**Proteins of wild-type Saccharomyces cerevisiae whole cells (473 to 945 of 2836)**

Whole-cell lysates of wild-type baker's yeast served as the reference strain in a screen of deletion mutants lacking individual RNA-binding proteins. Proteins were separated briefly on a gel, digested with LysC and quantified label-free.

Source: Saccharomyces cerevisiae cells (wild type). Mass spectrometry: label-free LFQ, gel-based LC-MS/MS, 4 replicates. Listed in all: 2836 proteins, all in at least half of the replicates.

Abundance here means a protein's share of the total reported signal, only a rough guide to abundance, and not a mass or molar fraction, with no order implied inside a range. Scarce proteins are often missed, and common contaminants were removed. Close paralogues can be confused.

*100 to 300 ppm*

| Gene | Description |
| --- | --- |
| AAH1 | Adenine deaminase |
| ABP140 | tRNA(Thr) (cytosine(32)-N(3))-methyltransferase |
| ACO2 | Homocitrate dehydratase, mitochondrial |
| ADE8 | Phosphoribosylglycinamide formyltransferase |
| AHA1 | Hsp90 co-chaperone AHA1 |
| AIM17 | Probable oxidoreductase AIM17 |
| AIM29 | Altered inheritance rate of mitochondria protein 29 |
| AIM45 | Probable electron transfer flavoprotein subunit alpha, mitochondrial |
| AIM9 | Altered inheritance of mitochondria protein 9, mitochondrial |
| ALO1 | D-arabinono-1,4-lactone oxidase |
| ALT1 | Alanine aminotransferase, mitochondrial |
| AMD1 | AMP deaminase |
| APE1 | Vacuolar aminopeptidase 1 |
| APE4 | Aspartyl aminopeptidase 4 |
| ARA1 | D-arabinose dehydrogenase [NAD(P)+] heavy chain |
| ARC15 | Actin-related protein 2/3 complex subunit 5 |
| ARC35 | Actin-related protein 2/3 complex subunit 2 |
| ARF2 | ADP-ribosylation factor 2 |
| ARG4 | Argininosuccinate lyase |
| ARG7 | Arginine biosynthesis bifunctional protein ArgJ, mitochondrial |
| ARI1 | NADPH-dependent aldehyde reductase ARI1 |
| ARO7 | Chorismate mutase |
| ARO9 | Aromatic amino acid aminotransferase 2 |
| ARP2 | Actin-related protein 2 |
| ASP1 | L-asparaginase 1 |
| ATP17 | ATP synthase subunit f, mitochondrial |
| ATP3 | ATP synthase subunit gamma, mitochondrial |
| ATP4 | ATP synthase subunit 4, mitochondrial |
| ATP5 | ATP synthase subunit 5, mitochondrial |
| BAT2 | Branched-chain-amino-acid aminotransferase, cytosolic |
| BBC1 | Myosin tail region-interacting protein MTI1 |
| BCH1 | Protein BCH1 |
| BCY1 | cAMP-dependent protein kinase regulatory subunit |
| BDH1 | (R,R)-butanediol dehydrogenase |
| BEM2 | GTPase-activating protein BEM2/IPL2 |
| BNA3 | Probable kynurenine--oxoglutarate transaminase BNA3 |
| BNA6 | Nicotinate-nucleotide pyrophosphorylase [carboxylating] |
| BRX1 | Ribosome biogenesis protein BRX1 |
| CAJ1 | Protein CAJ1 |
| CAP1 | F-actin-capping protein subunit alpha |
| CBC2 | Nuclear cap-binding protein subunit 2 |
| CBF5 | H/ACA ribonucleoprotein complex subunit CBF5 |
| CBR1 | NADH-cytochrome b5 reductase 1 |
| CCP1 | Cytochrome c peroxidase, mitochondrial |
| CCS1 | Superoxide dismutase 1 copper chaperone |
| CDC12 | Cell division control protein 12 |
| CDC3 | Cell division control protein 3 |
| CDC39 | General negative regulator of transcription subunit 1 |
| CDC53 | Cell division control protein 53 |
| CHA1 | Catabolic L-serine/threonine dehydratase |
| CIC1 | Proteasome-interacting protein CIC1 |
| CIR1 | Probable electron transfer flavoprotein subunit beta |
| CKA2 | Casein kinase II subunit alpha' |
| COR1 | Cytochrome b-c1 complex subunit 1, mitochondrial |
| CPR3 | Peptidyl-prolyl cis-trans isomerase C, mitochondrial |
| CPR5 | Peptidyl-prolyl cis-trans isomerase D |
| CPS1 | Carboxypeptidase S |
| CRN1 | Coronin-like protein |
| CSE1 | Importin alpha re-exporter |
| CTR9 | RNA polymerase-associated protein CTR9 |
| CUB1 | Cu(2+) suppressing and bleomycin sensitive protein 1 |
| DBP5 | ATP-dependent RNA helicase DBP5 |
| DCS1 | m7GpppX diphosphatase |
| DEF1 | RNA polymerase II degradation factor 1 |
| DIS3 | Exosome complex exonuclease DIS3 |
| DLD2 | D-2-hydroxyglutarate--pyruvate transhydrogenase DLD2 |
| DNM1 | Dynamin-related protein DNM1 |
| DPH5 | Diphthine methyl ester synthase |
| DUR1,2 | Urea amidolyase |
| DUT1 | Deoxyuridine 5'-triphosphate nucleotidohydrolase |
| ECM29 | Proteasome component ECM29 |
| ECM33 | Cell wall protein ECM33 |
| EHT1 | Medium-chain fatty acid ethyl ester synthase/esterase 2 |
| EIS1 | Eisosome protein 1 |
| EMG1 | Ribosomal RNA small subunit methyltransferase NEP1 |
| EMP47 | Protein EMP47 |
| ERB1 | Ribosome biogenesis protein ERB1 |
| ERG1 | Squalene epoxidase ERG1 |
| ERG26 | Sterol-4-alpha-carboxylate 3-dehydrogenase ERG26, decarboxylating |
| ERG27 | 3-keto-steroid reductase ERG27 |
| ERG5 | C-22 sterol desaturase ERG5 |
| ERG8 | Phosphomevalonate kinase |
| ERP1 | Protein ERP1 |
| ERV25 | Endoplasmic reticulum vesicle protein 25 |
| ERV46 | ER-derived vesicles protein ERV46 |
| ESS1 | Peptidyl-prolyl cis-trans isomerase ESS1 |
| ETR1 | Enoyl-[acyl-carrier-protein] reductase, mitochondrial |
| ETT1 | Enhancer of translation termination 1 |
| FCY1 | Cytosine deaminase |
| FMP41 | Oxaloacetate tautomerase FMP41, mitochondrial |
| FOL2 | GTP cyclohydrolase 1 |
| FSH1 | Family of serine hydrolases 1 |
| GAR1 | H/ACA ribonucleoprotein complex subunit GAR1 |
| GCD2 | Translation initiation factor eIF2B subunit delta |
| GCS1 | ADP-ribosylation factor GTPase-activating protein GCS1 |
| GCV1 | Aminomethyltransferase, mitochondrial |
| GCV3 | Glycine cleavage system H protein, mitochondrial |
| GDA1 | Guanosine-diphosphatase |
| GET4 | Golgi to ER traffic protein 4 |
| GGA2 | ADP-ribosylation factor-binding protein GGA2 |
| GIM5 | Prefoldin subunit 5 |
| GLO2 | Hydroxyacylglutathione hydrolase, cytoplasmic isozyme |
| GLO3 | ADP-ribosylation factor GTPase-activating protein GLO3 |
| GPD2 | Glycerol-3-phosphate dehydrogenase [NAD(+)] 2, mitochondrial |
| GPP2 | Glycerol-1-phosphate phosphohydrolase 2 |
| GRX1 | Glutaredoxin-1 |
| GSF2 | Glucose-signaling factor 2 |
| GSH1 | Glutamate--cysteine ligase |
| GSH2 | Glutathione synthetase GSH2 |
| GSY2 | Glycogen [starch] synthase isoform 2 |
| HAS1 | ATP-dependent RNA helicase HAS1 |
| HCH1 | Hsp90 co-chaperone HCH1 |
| HEK2 | Heterogeneous nuclear rnp K-like protein 2 |
| HEM1 | 5-aminolevulinate synthase, mitochondrial |
| HEM13 | Oxygen-dependent coproporphyrinogen-III oxidase |
| HEM14 | Protoporphyrinogen oxidase |
| HEM15 | Ferrochelatase, mitochondrial |
| HEM2 | Delta-aminolevulinic acid dehydratase |
| HEM3 | Porphobilinogen deaminase |
| HGH1 | Protein HGH1 |
| HMF1 | Protein HMF1 |
| HMG1 | 3-hydroxy-3-methylglutaryl-coenzyme A reductase 1 |
| HMO1 | High mobility group protein 1 |
| HMT1 | Protein arginine N-methyltransferase 1 |
| HOM3 | Aspartokinase |
| HPT1 | Hypoxanthine-guanine phosphoribosyltransferase |
| HRP1 | Nuclear polyadenylated RNA-binding protein 4 |
| HSP10 | 10 kDa heat shock protein, mitochondrial |
| HSP26 | Heat shock protein 26 |
| HSP42 | Heat shock protein 42 |
| HSP78 | Heat shock protein 78, mitochondrial |
| HYR1 | Glutathione peroxidase-like peroxiredoxin HYR1 |
| IDI1 | Isopentenyl-diphosphate delta-isomerase |
| IKI3 | Elongator complex protein 1 |
| ILV6 | Acetolactate synthase small subunit, mitochondrial |
| IMD2/IMD1 | Inosine-5'-monophosphate dehydrogenase 2 |
| IMD4 | Inosine-5'-monophosphate dehydrogenase 4 |
| ISW1 | ISWI chromatin-remodeling complex ATPase ISW1 |
| KAP95 | Importin subunit beta-1 |
| KGD2 | Dihydrolipoyllysine-residue succinyltransferase component of 2-oxoglutarate dehydrogenase complex, mitochondrial |
| KRE2 | Glycolipid 2-alpha-mannosyltransferase |
| KRE33 | RNA cytidine acetyltransferase |
| KRR1 | KRR1 small subunit processome component |
| KTR1 | Alpha-1,2 mannosyltransferase KTR1 |
| LAP2 | Leucine aminopeptidase 2 |
| LCB2 | Serine palmitoyltransferase 2 |
| LEU9 | 2-isopropylmalate synthase 2, mitochondrial |
| LHP1 | La protein homolog |
| LHS1 | Heat shock protein 70 homolog LHS1 |
| LSB3 | LAS seventeen-binding protein 3 |
| LSC2 | Succinate--CoA ligase [ADP-forming] subunit beta, mitochondrial |
| LSG1 | Large subunit GTPase 1 |
| LYS1 | Saccharopine dehydrogenase [NAD(+), L-lysine-forming] |
| LYS21 | Homocitrate synthase, mitochondrial |
| LYS4 | Homoaconitase, mitochondrial |
| MAP2 | Methionine aminopeptidase 2 |
| MCR1 | NADH-cytochrome b5 reductase 2 |
| MDH3 | Malate dehydrogenase, peroxisomal |
| MDY2 | Ubiquitin-like protein MDY2 |
| MET22 | 3'(2'),5'-bisphosphate nucleotidase |
| MET5 | Sulfite reductase [NADPH] subunit beta |
| MET7 | Folylpolyglutamate synthase |
| MEU1 | S-methyl-5'-thioadenosine phosphorylase |
| MEX67 | mRNA export factor MEX67 |
| MGE1 | GrpE protein homolog, mitochondrial |
| MLC1 | Myosin light chain 1 |
| MLP1 | Protein MLP1 |
| MNN1 | Alpha-1,3-mannosyltransferase MNN1 |
| MNN2 | Alpha-1,2-mannosyltransferase MNN2 |
| MNN5 | Alpha-1,2-mannosyltransferase MNN5 |
| MNN9 | Mannan polymerase complexes subunit MNN9 |
| MPD2 | Protein disulfide isomerase MPD2 |
| MRI1 | Methylthioribose-1-phosphate isomerase |
| MRP8 | Uncharacterized protein MRP8 |
| MRT4 | Ribosome assembly factor MRT4 |
| MSC7 | Putative aldehyde dehydrogenase-like protein YHR039C |
| MSS116 | ATP-dependent RNA helicase MSS116, mitochondrial |
| MTC1 | Maintenance of telomere capping protein 1 |
| MTD1 | Methylenetetrahydrofolate dehydrogenase [NAD(+)] |
| MTR4 | ATP-dependent RNA helicase DOB1 |
| MXR1 | Peptide methionine sulfoxide reductase |
| MYO2 | Myosin-2 |
| MYO5 | Myosin-5 |
| NAP1 | Nucleosome assembly protein |
| NAS6 | Probable 26S proteasome regulatory subunit p28 |
| NAT1 | N-terminal acetyltransferase A complex subunit NAT1 |
| NCE102 | Non-classical export protein 2 |
| NCP1 | NADPH--cytochrome P450 reductase |
| NDE1 | External NADH-ubiquinone oxidoreductase 1, mitochondrial |
| NIF3 | NGG1-interacting factor 3 |
| NIT3 | Omega-amidase NIT3 |
| NMT1 | Glycylpeptide N-tetradecanoyltransferase |
| NOC2 | Nucleolar complex protein 2 |
| NOG2 | Nucleolar GTP-binding protein 2 |
| NOP13 | Nucleolar protein 13 |
| NOP2 | 25S rRNA (cytosine(2870)-C(5))-methyltransferase |
| NOP7 | Pescadillo homolog |
| NPL3 | Serine/arginine (SR)-type shuttling mRNA binding protein NPL3 |
| NSE3 | Non-structural maintenance of chromosome element 3 |
| NSR1 | Nuclear localization sequence-binding protein |
| NUM1 | Nuclear migration protein NUM1 |
| NUP1 | Nucleoporin NUP1 |
| NUP159 | Nucleoporin NUP159 |
| NUP188 | Nucleoporin NUP188 |
| NUP60 | Nucleoporin NUP60 |
| OLE1 | Acyl-CoA desaturase 1 |
| OSH7 | Oxysterol-binding protein homolog 7 |
| OXP1 | 5-oxoprolinase |
| PAN1 | Actin cytoskeleton-regulatory complex protein PAN1 |
| PAN5 | 2-dehydropantoate 2-reductase |
| PAT1 | Deadenylation-dependent mRNA-decapping factor PAT1 |
| PCM1 | Phosphoacetylglucosamine mutase |
| PCS60 | Oxalate--CoA ligase |
| PDR16 | Phosphatidylinositol transfer protein PDR16 |
| PDR5 | Pleiotropic ABC efflux transporter of multiple drugs |
| PDX1 | Pyruvate dehydrogenase complex protein X component, mitochondrial |
| PGA3 | Plasma membrane-associated coenzyme Q6 reductase PGA3 |
| PHB1 | Prohibitin-1 |
| PHB2 | Prohibitin-2 |
| PHO12/PHO11 | Acid phosphatase PHO12 |
| PHO13 | 4-nitrophenylphosphatase |
| PHO3 | Constitutive acid phosphatase |
| PHO81 | Phosphate system positive regulatory protein PHO81 |
| PHO91 | Low-affinity phosphate transporter PHO91 |
| PIM1 | Lon protease homolog, mitochondrial |
| PMR1 | Calcium-transporting ATPase 1 |
| PMT2 | Dolichyl-phosphate-mannose--protein mannosyltransferase 2 |
| PMU1 | Probable phosphoglycerate mutase PMU1 |
| PNC1 | Nicotinamidase |
| PNO1 | Pre-rRNA-processing protein PNO1 |
| POB3 | FACT complex subunit POB3 |
| PPT1 | Serine/threonine-protein phosphatase T |
| PPX1 | Polyphosphatase |
| PRC1 | Carboxypeptidase Y |
| PRD1 | Saccharolysin |
| PRE1 | Proteasome subunit beta type-4 |
| PRE10 | Probable proteasome subunit alpha type-7 |
| PRE5 | Proteasome subunit alpha type-6 |
| PRE7 | Proteasome subunit beta type-6 |
| PRE8 | Proteasome subunit alpha type-2 |
| PRE9 | Proteasome subunit alpha type-3 |
| PRO1 | Glutamate 5-kinase |
| PRP43 | Pre-mRNA-splicing factor ATP-dependent RNA helicase PRP43 |
| PRS1 | Ribose-phosphate pyrophosphokinase 1 |
| PRS4 | Ribose-phosphate pyrophosphokinase 4 |
| PRS5 | Ribose-phosphate pyrophosphokinase 5 |
| PSE1 | Importin subunit beta-3 |
| PSG1 | PMA1 stabilization in the Golgi protein 1 |
| PST2 | Protoplast secreted protein 2 |
| PSY2 | Serine/threonine-protein phosphatase 4 regulatory subunit 3 |
| PUB1 | Nuclear and cytoplasmic polyadenylated RNA-binding protein PUB1 |
| PUF6 | Pumilio homology domain family member 6 |
| PUP2 | Proteasome subunit alpha type-5 |
| PUS1 | tRNA pseudouridine synthase 1 |
| PUS7 | Multisubstrate pseudouridine synthase 7 |
| PUT2 | Delta-1-pyrroline-5-carboxylate dehydrogenase, mitochondrial |
| PWP1 | Periodic tryptophan protein 1 |
| PYC1 | Pyruvate carboxylase 1 |
| QNS1 | Glutamine-dependent NAD(+) synthetase |
| RBG1 | Ribosome-interacting GTPase 1 |
| RBG2 | Ribosome-interacting GTPase 2 |
| REB1 | DNA-binding protein REB1 |
| RET2 | Coatomer subunit delta |
| RFA1 | Replication factor A protein 1 |
| RHO1 | GTP-binding protein RHO1 |
| RIM1 | Single-stranded DNA-binding protein RIM1, mitochondrial |
| RPA43 | DNA-directed RNA polymerase I subunit RPA43 |
| RPA49 | DNA-directed RNA polymerase I subunit RPA49 |
| RPB4 | DNA-directed RNA polymerase II subunit RPB4 |
| RPB5 | DNA-directed RNA polymerases I, II, and III subunit RPABC1 |
| RPC10 | DNA-directed RNA polymerases I, II, and III subunit RPABC4 |
| RPC40 | DNA-directed RNA polymerases I and III subunit RPAC1 |
| RPE1 | Ribulose-phosphate 3-epimerase |
| RPL37B | Large ribosomal subunit protein eL37B |
| RPL9A | Large ribosomal subunit protein uL6A |
| RPN10 | 26S proteasome regulatory subunit RPN10 |
| RPN11 | Ubiquitin carboxyl-terminal hydrolase RPN11 |
| RPN12 | 26S proteasome regulatory subunit RPN12 |
| RPN3 | 26S proteasome regulatory subunit RPN3 |
| RPN7 | 26S proteasome regulatory subunit RPN7 |
| RPN8 | 26S proteasome regulatory subunit RPN8 |
| RPO31 | DNA-directed RNA polymerase III subunit RPC1 |
| RPP1B | Large ribosomal subunit protein P1B |
| RPS26B | Small ribosomal subunit protein eS26B |
| RPT1 | 26S proteasome regulatory subunit 7 homolog |
| RQC2 | Ribosome quality control complex subunit 2 |
| RQT4 | RQC trigger complex subunit RQT4 |
| RRP12 | Ribosomal RNA-processing protein 12 |
| RSC8 | Chromatin structure-remodeling complex protein RSC8 |
| RTF1 | RNA polymerase-associated protein RTF1 |
| RVB2 | RuvB-like protein 2 |
| RVS161 | Reduced viability upon starvation protein 161 |
| RVS167 | Reduced viability upon starvation protein 167 |
| SAC1 | Phosphatidylinositol-3-phosphatase SAC1 |
| SAM4 | Homocysteine S-methyltransferase 2 |
| SBA1 | Co-chaperone protein SBA1 |
| SCL1 | Proteasome subunit alpha type-1 |
| SCS2 | Vesicle-associated membrane protein-associated protein SCS2 |
| SDA1 | Protein SDA1 |
| SEC13 | Protein transport protein SEC13 |
| SEC28 | Coatomer subunit epsilon |
| SEC4 | Ras-related protein SEC4 |
| SEC61 | Protein transport protein SEC61 |
| SEC62 | Translocation protein SEC62 |
| SEC7 | ADP-ribosylation factor guanine nucleotide-exchange factor SEC7 |
| SER2 | Phosphoserine phosphatase |
| SER33 | D-3-phosphoglycerate dehydrogenase 2 |
| SEY1 | Protein SEY1 |
| SFB3 | SED5-binding protein 3 |
| SFH5 | Phosphatidylinositol transfer protein SFH5 |
| SFM1 | Protein arginine N-methyltransferase SFM1 |
| SHE10 | Outer spore wall assembly protein SHE10 |
| SHP1 | UBX domain-containing protein 1 |
| SHS1 | Seventh homolog of septin 1 |
| SKI3 | Superkiller protein 3 |
| SLY1 | Protein SLY1 |
| SMI1 | Cell wall assembly regulator SMI1 |
| SPN1 | Transcription factor SPN1 |
| SPT5 | Transcription elongation factor SPT5 |
| SPT6 | Transcription elongation factor SPT6 |
| SRM1 | Guanine nucleotide exchange factor SRM1 |
| SRO9 | RNA-binding protein SRO9 |
| SRP54 | Signal recognition particle subunit SRP54 |
| SRP68 | Signal recognition particle subunit SRP68 |
| SRP72 | Signal recognition particle subunit SRP72 |
| SSA4 | Heat shock protein SSA4 |
| SSB1 | Ribosome-associated molecular chaperone SSB1 |
| SSD1 | Protein SSD1 |
| SSE2 | Heat shock protein homolog SSE2 |
| SSO1 | Protein SSO1 |
| SSS1 | Protein transport protein SSS1 |
| STE23 | A-factor-processing enzyme |
| STE24 | CAAX prenyl protease 1 |
| STH1 | Nuclear protein STH1/NPS1 |
| STO1 | Nuclear cap-binding protein complex subunit 1 |
| SUI1 | Eukaryotic translation initiation factor eIF-1 |
| SUI3 | Eukaryotic translation initiation factor 2 subunit beta |
| SUP35 | Eukaryotic peptide chain release factor GTP-binding subunit |
| SVF1 | Ceramide-binding protein SVF1 |
| SWP1 | Dolichyl-diphosphooligosaccharide--protein glycosyltransferase subunit SWP1 |
| SXM1 | Importin beta SMX1 |
| TCB1 | Tricalbin-1 |
| TCB2 | Tricalbin-2 |
| THR1 | Homoserine kinase |
| TIF11 | Eukaryotic translation initiation factor 1A |
| TIF35 | Eukaryotic translation initiation factor 3 subunit G |
| TIF4632 | Eukaryotic initiation factor 4F subunit p130 |
| TIM44 | Mitochondrial import inner membrane translocase subunit TIM44 |
| TMA108 | Protein TMA108 |
| TMA22 | Translation machinery-associated protein 22 |
| TMA46 | Translation machinery-associated protein 46 |
| TOM1 | E3 ubiquitin-protein ligase TOM1 |
| TOM40 | Mitochondrial import receptor subunit TOM40 |
| TPA1 | Prolyl 3,4-dihydroxylase TPA1 |
| TPD3 | Protein phosphatase PP2A regulatory subunit A |
| TPS1 | Alpha,alpha-trehalose-phosphate synthase [UDP-forming] 56 kDa subunit |
| TPS3 | Trehalose synthase complex regulatory subunit TPS3 |
| TRM1 | tRNA (guanine(26)-N(2))-dimethyltransferase, mitochondrial |
| TRM3 | tRNA (guanosine(18)-2'-O)-methyltransferase |
| TRM82 | tRNA (guanine-N(7)-)-methyltransferase non-catalytic subunit TRM82 |
| TSC13 | Very-long-chain enoyl-CoA reductase |
| TSL1 | Trehalose synthase complex regulatory subunit TSL1 |
| TSR1 | Ribosome biogenesis protein TSR1 |
| TUP1 | General transcriptional corepressor TUP1 |
| TY1B-ER1/TY1B-A | Transposon Ty1-ER1 Gag-Pol polyprotein |
| UBA2 | Ubiquitin-activating enzyme E1-like |
| UBC1 | Ubiquitin-conjugating enzyme E2 1 |
| UBC9 | SUMO-conjugating enzyme UBC9 |
| UBI4 | Polyubiquitin |
| UBP2 | Ubiquitin carboxyl-terminal hydrolase 2 |
| UBP6 | Ubiquitin carboxyl-terminal hydrolase 6 |
| UFD2 | E4 ubiquitin-protein ligase UFD2 |
| UGA1 | 4-aminobutyrate aminotransferase |
| URA6 | Uridylate kinase |
| URA8 | CTP synthase 2 |
| UTP10 | U3 small nucleolar RNA-associated protein 10 |
| UTP22 | U3 small nucleolar RNA-associated protein 22 |
| VAC8 | Vacuolar protein 8 |
| VIP1 | Inositol hexakisphosphate and diphosphoinositol-pentakisphosphate kinase |
| VMA10 | V-type proton ATPase subunit G |
| VMA6 | V-type proton ATPase subunit d |
| VMA8 | V-type proton ATPase subunit D |
| VPH1 | V-type proton ATPase subunit a, vacuolar isoform |
| VPS13 | Intermembrane lipid transfer protein VPS13 |
| VPS74 | Vacuolar protein sorting-associated protein 74 |
| WBP1 | Dolichyl-diphosphooligosaccharide--protein glycosyltransferase subunit WBP1 |
| YBL036C | Pyridoxal phosphate homeostasis protein |
| YBT1 | ATP-dependent bile acid permease |
| YCF1 | Metal resistance protein YCF1 |
| YCP4 | Flavoprotein-like protein YCP4 |
| YER156C | MYG1 protein YER156C |
| YGK1 | 5'-deoxynucleotidase YGK1 |
| YGR054W | Eukaryotic translation initiation factor 2A |
| YGR210C | Uncharacterized GTP-binding protein YGR210C |
| YHM2 | Citrate/oxoglutarate carrier protein |
| YIP3 | Prenylated Rab acceptor 1 |
| YJL055W | LOG family protein YJL055W |
| YJL068C | S-formylglutathione hydrolase |
| YKL033W-A | Probable pseudouridine-5'-phosphatase YKL033W-A |
| YKT6 | Synaptobrevin homolog YKT6 |
| YLR363W-A | Uncharacterized protein YLR363W-A |
| YMR027W | Damage-control phosphatase YMR027W |
| YNK1 | Nucleoside diphosphate kinase |
| YNL134C | Uncharacterized protein YNL134C |
| YOL057W | Probable dipeptidyl peptidase 3 |
| YOL098C | Uncharacterized protein YOL098C |
| YPD1 | Phosphorelay intermediate protein YPD1 |
| YPL225W | Protein PBDC1 homolog |
| YPR148C | Uncharacterized protein YPR148C |
| YPT1 | GTP-binding protein YPT1 |
| YPT52 | GTP-binding protein YPT52 |
| YPT7 | Ypt/Rab-type GTPase YPT7 |
| YTM1 | Ribosome biogenesis protein YTM1 |
| ZEO1 | Protein ZEO1 |
| ZPR1 | Zinc finger chaperone ZPR1 |

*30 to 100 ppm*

| Gene | Description |
| --- | --- |
| CAP2 | F-actin-capping protein subunit beta |
| CDC21 | Thymidylate synthase |
| CDC28 | Cyclin-dependent kinase 1 |
| CMD1 | Calmodulin |
| CRP1 | Cruciform DNA-recognizing protein 1 |
| CSR1 | Phosphatidylinositol transfer protein CSR1 |
| CWH41 | Mannosyl-oligosaccharide glucosidase |
| DBP9 | ATP-dependent RNA helicase DBP9 |
| DIM1 | Dimethyladenosine transferase |
| DSK2 | Ubiquitin domain-containing protein DSK2 |
| EBP2 | rRNA-processing protein EBP2 |
| ECM1 | Shuttling pre-60S factor ECM1 |
| ELP3 | Elongator complex protein 3 |
| EMC1 | ER membrane protein complex subunit 1 |
| ENP1 | Essential nuclear protein 1 |
| FRE1 | Ferric/cupric reductase transmembrane component 1 |
| GLO1 | Glyoxalase I |
| GRX2 | Glutaredoxin-2 |
| HEM12 | Uroporphyrinogen decarboxylase |
| HHO1 | Histone H1 |
| HOG1 | Mitogen-activated protein kinase HOG1 |
| IRC24 | Benzil reductase ((S)-benzoin forming) IRC24 |
| NIC96 | Nucleoporin NIC96 |
| NOP4 | Nucleolar protein 4 |
| NPA3 | GPN-loop GTPase 1 |
| NPC2 | Phosphatidylglycerol/phosphatidylinositol transfer protein |
| NSA2 | Ribosome biogenesis protein NSA2 |
| NUP133 | Nucleoporin NUP133 |
| PHO84 | Inorganic phosphate transporter PHO84 |
| PRE3 | Proteasome subunit beta type-1 |
| PUP1 | Proteasome subunit beta type-2 |
| PUS4 | tRNA pseudouridine synthase 4 |
| RAS2 | Ras-like protein 2 |
| RAT1 | 5'-3' exoribonuclease 2 |
| REE1 | Regulation of enolase protein 1 |
| RET3 | Coatomer subunit zeta |
| RIB3 | 3,4-dihydroxy-2-butanone 4-phosphate synthase |
| RLP24 | Ribosome biogenesis protein RLP24 |
| RPF2 | Ribosome biogenesis protein RPF2 |
| RPL14B | Large ribosomal subunit protein eL14B |
| SEC16 | COPII coat assembly protein SEC16 |
| SEC17 | Alpha-soluble NSF attachment protein |
| SLA1 | Actin cytoskeleton-regulatory complex protein SLA1 |
| SLA2 | Protein SLA2 |
| SOL3 | 6-phosphogluconolactonase 3 |
| SPB1 | 27S pre-rRNA (guanosine(2922)-2'-O)-methyltransferase |
| SRP101 | Signal recognition particle receptor subunit alpha homolog |
| TAF14 | Transcription initiation factor TFIID subunit 14 |
| TFA2 | Transcription initiation factor IIE subunit beta |
| TIM50 | Mitochondrial import inner membrane translocase subunit TIM50 |
| TMA20 | Translation machinery-associated protein 20 |
| TPM1 | Tropomyosin-1 |
| TRL1 | tRNA ligase |
| TRM5 | tRNA (guanine(37)-N(1))-methyltransferase |
| UBP3 | Ubiquitin carboxyl-terminal hydrolase 3 |
| UTP20 | U3 small nucleolar RNA-associated protein 20 |
| YGR130C | Uncharacterized protein YGR130C |
| YPT31 | GTP-binding protein YPT31/YPT8 |